**Protein DGCR6L (DGCR6L), Homo sapiens**

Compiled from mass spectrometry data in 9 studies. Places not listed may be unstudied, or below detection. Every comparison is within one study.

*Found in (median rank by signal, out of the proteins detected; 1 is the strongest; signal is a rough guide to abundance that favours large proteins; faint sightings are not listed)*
• SW620 cells [#2200 of 6800 (1 study)]
• sperm [#3100 of 6800 (2 studies, 2600 to 3600)]
• MOLM-13 cells [#2500 of 3800 (1 study)]
• SW480 cells [#3600 of 6900 (1 study)]
• liver endothelial cells [#5100 of 8400 (1 study)]
• cardiac endothelial cells [#5100 of 8400 (1 study)]
• blood outgrowth endothelial cells [#5200 of 8300 (1 study)]
• HUVEC [#5200 of 8500 (1 study)]
• lung endothelial cells [#5500 of 8500 (1 study)]
• aortic endothelial cells [#5700 of 8600 (1 study)]
• kidney endothelial cells [#5600 of 8500 (1 study)]
• brain endothelial cells [#5900 of 8500 (1 study)]
• HCT116 cells [#7400 of 11000 (1 study)]
• Merkel cell carcinoma xenograft tumor (Homo sapiens with Mus musculus) [#7400 of 11000 (1 study)]

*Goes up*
• day 1 vs day 0 of neuronal differentiation — H9 human embryonic stem cells differentiating into induced neurons by NGN2 induction — 1.5-fold (n=2)
• day 2 vs day 0 of neuronal differentiation — H9 human embryonic stem cells differentiating into induced neurons by NGN2 induction — 1.5-fold (n=2)

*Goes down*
• DMAG-17 (3 days) vs untreated — proliferative early-passage human IMR90 lung fibroblasts — quantified only in untreated (n=3)
• day 8 vs day 0 of neuronal differentiation — H9 human embryonic stem cells differentiating into induced neurons by NGN2 induction — 1.4-fold (n=2)